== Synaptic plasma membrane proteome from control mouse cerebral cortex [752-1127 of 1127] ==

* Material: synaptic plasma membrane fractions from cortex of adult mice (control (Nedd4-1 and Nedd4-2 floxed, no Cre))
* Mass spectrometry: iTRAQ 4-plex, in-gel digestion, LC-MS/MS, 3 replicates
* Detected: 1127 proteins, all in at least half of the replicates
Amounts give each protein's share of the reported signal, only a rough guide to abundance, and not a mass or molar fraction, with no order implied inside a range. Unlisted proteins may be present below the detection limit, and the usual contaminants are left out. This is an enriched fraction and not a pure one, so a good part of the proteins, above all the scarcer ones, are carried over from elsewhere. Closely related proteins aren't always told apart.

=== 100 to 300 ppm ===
gene,known location
Abi2,cell projection and lamellipodium
Ablim2,cytoplasm
Acad8,mitochondrion
Acly,cytoplasm and cytosol
Actn4,nucleus and cytoplasm
Add2,cytoplasm and cytoskeleton
Agap2,cytoplasm and nucleus
Ahcy,cytoplasm and melanosome
Aldh18a1,mitochondrion
Apoe,secreted and extracellular space
Arhgap32,postsynaptic density and cell projection
Arl8a,late endosome membrane and lysosome
Atp6v1d,membrane and cytoplasmic vesicle
Atp6v1f,cytoplasmic vesicle and secretory vesicle
Atp8a1,cytoplasmic vesicle and secretory vesicle
Baalc,cytoplasm and synapse
Banf1,nucleus and chromosome
Bpnt1,
Btbd17,secreted
Cacnb3,cytoplasm
Cacng3,membrane
Cand1,cytoplasm and nucleus
Cap1,cell membrane
Cct5,cytoplasm and cytoskeleton
Cct7,cytoplasm
Cdipt,endoplasmic reticulum and cell membrane
Celsr2,cell membrane
Chmp4b,cytoplasm and cytosol
Cisd2,endoplasmic reticulum and mitochondrion
Cit,cytoplasm
Clpp,mitochondrion
Clybl,mitochondrion
Cmtm5,membrane
Coq7,mitochondrion
Cpe,cytoplasmic vesicle and secretory vesicle
Cplx1,cytoplasm and cytosol
Crym,cytoplasm
Csnk2b,nucleus
Csrp1,nucleus
Cyb5a,endoplasmic reticulum and microsome membrane
Cyb5r1,membrane
Decr1,mitochondrion
Dhrs1,endoplasmic reticulum
Dlgap1,cell membrane and postsynaptic density
Dmac1,mitochondrion
Dnajb4,cytoplasm and cell membrane
Dpysl5,cytoplasm
Dst,cytoplasm and cytoskeleton
Eif4a2/Eif4a1,
Ethe1,cytoplasm and nucleus
Fahd2a,mitochondrion
Farp1,cell membrane and synapse
Fkbp1a,cytoplasm and cytosol
Fkbp8,mitochondrion
Fn3k,
Gabbr1,cell membrane and postsynaptic cell membrane
Gabrb2,postsynaptic cell membrane and cell membrane
Gabrg2,postsynaptic cell membrane and cell membrane
Gad2,cytoplasm and cytosol
Glod4,mitochondrion
Gmfb/Gmfg,
Gpr37l1,cell membrane and cell projection
Grm5,cell membrane
Gsr,mitochondrion and cytoplasm
Gsta4,cytoplasm
Gstk1,mitochondrion
Gstz1,cytoplasm
Gucy1b1,cytoplasm
Hibadh,mitochondrion
Iqsec1,cytoplasm and nucleus
Iscu,mitochondrion
Kalrn,cytoplasm and cytoskeleton
Kcnj10,membrane and basolateral cell membrane
Kctd12,presynaptic cell membrane and postsynaptic cell membrane
Kgd4,mitochondrion
Lancl1,cytoplasm and cell membrane
Lancl2,nucleus and cytoplasm
Lhfpl4,cell projection and dendrite
Lin7c,cell membrane and basolateral cell membrane
Lrrc59,microsome membrane and endoplasmic reticulum
Mag,cell membrane and membrane raft
Maip1,mitochondrion
Map2k1,cytoplasm and cytoskeleton
Mapre3,cytoplasm and cytoskeleton
Mblac2,endoplasmic reticulum and cell membrane
Mrpl12,mitochondrion
Mrpl41,mitochondrion
Mrpl43,mitochondrion
Mrpl55,mitochondrion
Mrtfb/Gbp1,nucleus
mt-Nd3,mitochondrion
Mtco1,mitochondrion
Mthfd1,cytoplasm
Mtx2,mitochondrion
Myadm,membrane
Myh9,cytoplasm and cytoskeleton
Myo18a,Golgi and cytoplasm
Naxe,mitochondrion and secreted
Ncald,
Ncs1,Golgi and postsynaptic density
Ndufaf2,mitochondrion
Ndufv3,mitochondrion
Nf1,nucleus and nucleolus
Npepps,cytoplasm and cytosol
Nrxn3,presynaptic cell membrane
Pccb,mitochondrion
Pdia6,endoplasmic reticulum and cell membrane
Pfkp,cytoplasm
Pgm1,cytoplasm
Ppp1cc,cytoplasm and nucleus
Prkca,cytoplasm and cell membrane
Prkcsh,endoplasmic reticulum
Psat1,
Psmb6,cytoplasm and nucleus
Ptprs,cell membrane and cell projection
Rab15,cell membrane
Rab21,endoplasmic reticulum and Golgi
Rab22a,endosome membrane and cell membrane
Rab4b,cell membrane and early endosome membrane
Rab5c,cell membrane and early endosome membrane
Rab8b,cell membrane and cytoplasmic vesicle
Rap1gds1,cytoplasm and cytosol
Rasal1,
Rogdi,nucleus and presynapse
Rpl10/Rpl10l,cytoplasm
Rpl11,nucleus and nucleolus
Rpl13a,cytoplasm
Rpl23,cytoplasm
Rpl38,cytoplasm
Rpl7,cytoplasm
Rpn2,endoplasmic reticulum
S1pr1,cell membrane and endosome
Scn1b,cell membrane and perikaryon
Sdhc,mitochondrion
Sec11a,endoplasmic reticulum
Sec61b,endoplasmic reticulum
Sipa1l1,cytoplasm and cytoskeleton
Slc24a2,cell membrane
Slc25a20,mitochondrion
Slc25a27,mitochondrion and cell projection
Slc25a51,mitochondrion
Synpr,cytoplasmic vesicle and secretory vesicle
Syt3,cell membrane and cytoplasmic vesicle
Timm10b,mitochondrion
Timm29,mitochondrion
Tjp1,cell membrane and cell junction
Tmem109,nucleus and endoplasmic reticulum
Tmem160,mitochondrion
Tmem9b,lysosome and early endosome membrane
Tmod2,cytoplasm and cytoskeleton
Trp53i11,membrane
Ttn,cytoplasm and nucleus
Tubb4a,cytoplasm and cytoskeleton
Txn,nucleus and cytoplasm
Ube2d2,
Ube2m,
Uqcc1,mitochondrion and cytoplasmic vesicle
Vps35,cytoplasm and membrane
Yes1,cell membrane and cytoplasm

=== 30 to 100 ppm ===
gene,known location
Abcb8,mitochondrion
Abi1,cytoplasm and nucleus
Acadm,mitochondrion
Acadsb,mitochondrion
Actr2,cytoplasm and cytoskeleton
Actr3,cytoplasm and cytoskeleton
Acyp2,
Adam23,cell membrane and secreted
Adap1,
Adgrl3,cell membrane and postsynaptic cell membrane
Agl,
Ap1g1/Card11,Golgi and cytoplasmic vesicle
Ap3b2/Ap3b1,cytoplasmic vesicle and clathrin-coated vesicle membrane
Araf/Braf/Raf1,
Arpc1a,cytoplasm and cytoskeleton
Astn1,cell membrane and perikaryon
Atad1,mitochondrion and peroxisome
Bcap31,endoplasmic reticulum
Bcat1,cytoplasm
Bcs1l,mitochondrion
Bin1,nucleus and cytoplasm
Bri3bp,mitochondrion
Cacna1b,membrane
Cacna2d3,membrane
Cacng2,membrane and synapse
Capn5,
Capza1,cytoplasm and cytoskeleton
Ccdc90b,mitochondrion
Ccny,cell membrane
Cct6a,cytoplasm
Cd81,cell membrane and basolateral cell membrane
Cdk5,nucleus and cytoplasm
Chp1,nucleus and cytoplasm
Cisd3,mitochondrion
Ckap5,cytoplasm and cytoskeleton
Clcn5/Clcn3/Clcn4,Golgi and endosome membrane
Cntn2,cell membrane
Comtd1,membrane
Coro1c,cell membrane and cell projection
Csnk2a1,nucleus
Cttn,cytoplasm and cytoskeleton
Dclk1,
Dctn2,cytoplasm and cytoskeleton
Ddt,cytoplasm
Dmtn,cytoplasm and cytosol
Dnaja2,membrane
Dnaja3,mitochondrion and cytoplasm
Dnajc19,mitochondrion
Dnajc6,cytoplasmic vesicle and clathrin-coated vesicle
Dnm1l,cytoplasm and cytosol
Dnm3,cytoplasm and cytoskeleton
Dock7,cell projection and axon
Dpysl4,cytoplasm
Dynll1,cytoplasm and cytoskeleton
Ech1,mitochondrion and peroxisome
Eci1,mitochondrion
Ehd3/Ehd1,recycling endosome membrane and cell membrane
Emc7,endoplasmic reticulum
Enah,cytoplasm and cytoskeleton
Endod1,secreted
Epha4,cell membrane and cell projection
Faah,endoplasmic reticulum and Golgi
Fech,mitochondrion
Fn3krp,
Frrs1l,cell membrane and synapse
Ganab,endoplasmic reticulum and Golgi
Gdap1l1,
Gdi2,cytoplasm and membrane
Gdpd1,cytoplasm and membrane
Gfm1,mitochondrion
Glg1,cell membrane and Golgi
Gnai3,cytoplasm and cell membrane
Golga7,Golgi
Gpd1,cytoplasm
Grb2,nucleus and cytoplasm
Hacd3,endoplasmic reticulum
Hagh,mitochondrion and cytoplasm
Hdhd2,
Hint1,cytoplasm and nucleus
Hpcal4,
Hsd17b12,endoplasmic reticulum
Hsph1,cytoplasm and nucleus
Hyou1,endoplasmic reticulum
Igsf21,postsynaptic cell membrane
Isca1,mitochondrion
Isoc2a,cytoplasm and nucleus
Kif1a,cytoplasm and cytoskeleton
Kpnb1,cytoplasm and nucleus
Lrp1b,membrane
Lrrc57,membrane
Map6d1,Golgi and cytoplasm
Mff,mitochondrion and peroxisome
Mrpl17,mitochondrion
Mrpl49,mitochondrion
Mrps10,mitochondrion
Mrps34,mitochondrion
mt-Co3/Cerk,mitochondrion
Mt-Cyb,mitochondrion
Mtcl3,membrane
Mthfd1l,mitochondrion
Mtpn,cytoplasm and nucleus
Ndufa11,mitochondrion
Nectin1,cell membrane and cell junction
Ngef,cytoplasm and membrane
Nln,mitochondrion and cytoplasm
Nrgn,cytoplasm and synapse
Ociad1,endosome
Otub1,cytoplasm
Pck2,mitochondrion
Pdcd6,endoplasmic reticulum and cytoplasmic vesicle
Pdk3,mitochondrion
Pdxk,cytoplasm and cytosol
Picalm,cell membrane and membrane
Pitpna,cytoplasm and nucleus
Pkp1,nucleus and cytoplasm
Plgrkt,cell membrane
Pllp,membrane and cell membrane
Plppr4,postsynaptic density membrane
Pls3/Lcp1,cytoplasm
Plxnc1,membrane
Ppa2,mitochondrion
Ppfia3,cytoplasm and cytoplasmic vesicle
Ppp1cb,cytoplasm and nucleus
Prkacb,cytoplasm and cell membrane
Prr7,cell membrane and postsynaptic cell membrane
Prxl2b,cytoplasm and cytosol
Psap,secreted and lysosome
Psma1,cytoplasm and nucleus
Psma5,cytoplasm and nucleus
Psmb1,cytoplasm and nucleus
Psmb2,cytoplasm and nucleus
Psmb4,cytoplasm and nucleus
Ptcd3,mitochondrion
Ptprz1,cell membrane and secreted
Ptrh2,mitochondrion
Pycr2/Pycr1,cytoplasm and mitochondrion
Pygm,
Rab24,cytoplasm and cytosol
Rab4a,membrane and cytoplasm
Rdh14,
Rhog,cell membrane
Rpl27,cytoplasm and cytosol
Rplp2,
Rps20,cytoplasm
Rps5,cytoplasm and nucleus
Rps7,cytoplasm and cytoskeleton
Rras,cell membrane
Sacm1l,endoplasmic reticulum and Golgi
Sh3bgrl,cytoplasm and cytosol
Slc12a2,basolateral cell membrane
Slc25a46,mitochondrion
Slc7a5,apical cell membrane and cell membrane
Slc9a6,endosome membrane and recycling endosome membrane
Smim12,membrane
Smim26,
Snph,membrane and synapse
Spryd4,
Stip1,cytoplasm and nucleus
Stx12,endosome membrane and Golgi
Stx7,early endosome membrane
Syn3,cytoplasmic vesicle and secretory vesicle
Syt2,cytoplasmic vesicle and secretory vesicle
Taldo1,nucleus and cytoplasm
Tln2,cytoplasm and cell junction
Tmed9,endoplasmic reticulum and Golgi
Tpm1,cytoplasm and cytoskeleton
Tpt1,cytoplasm
Trap1,mitochondrion
Tspan7,membrane
Ttyh3,cell membrane
Txn2,mitochondrion
Vim,cytoplasm and cytoskeleton
Vps29,cytoplasm and membrane
Wasf3,cytoplasm and cytoskeleton
Wdr7,

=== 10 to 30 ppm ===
gene name,known location
Actr1b,cytoplasm and cytoskeleton
Arf6,cytoplasm and cytosol
Arhgef3,cytoplasm
Begain,cytoplasm and membrane
Clec2l,membrane
Cox6a1,mitochondrion
Cpne5,perikaryon and cell projection
Cpt2,mitochondrion
Ctnnd1,cell junction and adherens junction
Dusp3,nucleus and cytoplasm
Entpd2,cell membrane
Gng13,cell membrane
Hsd17b4,peroxisome
Itgav,cell membrane and cell junction
Kif5c,cytoplasm and cytoskeleton
Mgll,cytoplasm and cytosol
Mrpl28,mitochondrion
Mrpl53,mitochondrion
Mrpl54,mitochondrion
Mtfr1l,mitochondrion
Pfkl,cytoplasm
Pura,nucleus
Rps10,cytoplasm and nucleus
Rpsa,cell membrane and cytoplasm
Sh3glb2,cytoplasm
Skt,cytoplasm and cytoskeleton
Slc27a4,endoplasmic reticulum
Smap1,cell membrane
Sorbs2,cytoplasm and perinuclear region
Spcs2,endoplasmic reticulum
Tmem33,endoplasmic reticulum and melanosome
Ugp2,cytoplasm
Usp5,cytoplasm and stress granule
Vamp1,cytoplasmic vesicle and secretory vesicle

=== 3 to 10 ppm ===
symbol,known location
Atl2,endoplasmic reticulum
Dlgap4,membrane
mt-Nd2,mitochondrion
Nlgn4l,cell membrane and postsynaptic cell membrane
Slc2a13,cell membrane
Timm23,mitochondrion
Tmem14c,mitochondrion
Tprg1l,cytoplasmic vesicle and secretory vesicle